# Dnah3 (Dynein axonemal heavy chain 3) in Mus musculus

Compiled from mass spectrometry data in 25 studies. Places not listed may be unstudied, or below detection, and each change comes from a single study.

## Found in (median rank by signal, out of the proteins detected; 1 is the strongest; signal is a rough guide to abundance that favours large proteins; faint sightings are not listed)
• cortical GFP-negative cells; rank 260 of 3900 (2 studies, 210 to 310)
• sperm; rank 290 of 4600 (2 studies, 210 to 360)
• J774A.1 cells; rank 160 of 430 (1 study)
• J774A.1 cells (Mus musculus with Mycobacterium smegmatis); rank 210 of 430 (1 study)
• round spermatids; rank 1000 of 6100 (2 studies, 850 to 1200)
• RAW264.7 cells (Mus musculus with Streptococcus suis); rank 760 of 2800 (1 study)
• testis; rank 1300 of 5500 (6 studies, 180 to 6200)
• lung tumor; rank 1900 of 5500 (1 study)
• heart infarct border zone; rank 1400 of 2900 (1 study)
• immortalized bone marrow-derived macrophages; rank 1500 of 3200 (2 studies, 1300 to 1700)
• epididymal white adipose tissue; rank 2400 of 4400 (1 study)
• lung; rank 4400 of 9400 (2 studies, 4000 to 4700)

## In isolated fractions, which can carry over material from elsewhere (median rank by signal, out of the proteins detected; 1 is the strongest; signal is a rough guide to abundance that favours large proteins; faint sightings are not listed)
• hippocampus, synaptic membranes; rank 310 of 2900 (1 study)
• prefrontal cortex, synaptic membranes; rank 340 of 3100 (1 study)
• cerebellum, synaptic membranes; rank 490 of 3000 (1 study)
• striatum, synaptic membranes; rank 700 of 3000 (1 study)

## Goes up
• sorted male germ cells from mouse testis; round spermatids vs late diplotene spermatocytes: 2.6x (n=3)
• sorted male germ cells from mouse testis; early diplotene vs late pachytene spermatocytes: 1.8x (n=3)

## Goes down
• sorted male germ cells from mouse testis; zygotene vs leptotene spermatocytes: 3.4x (n=3)
• testis of 11-month-old male mice; human aromatase overexpression (AROM+) vs wild type: 2.3x (n=3)
• testes of adult mice; Mov10l1 conditional knockout vs littermate control: 6.6x (n=5)
• testis of six-week-old male C57 mice; NHWD870 (4 mg/kg, 3 weeks) vs untreated: 1.5x (n=3)

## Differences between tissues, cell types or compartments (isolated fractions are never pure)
• Mus musculus synaptic membranes; cerebellum vs hippocampus, males: 1.5x lower (n=4)
• Mus musculus; GFP-positive interneurons vs GFP-negative cells, both from sham mice: 1.9x lower (n=6)
• Mus musculus; Lgr5-high cells vs Lgr5-low cells: 1.8x lower (n=12)
• Mus musculus; epithelial cell-enriched fraction vs whole jejunum tissue: 2.7x higher (n=9)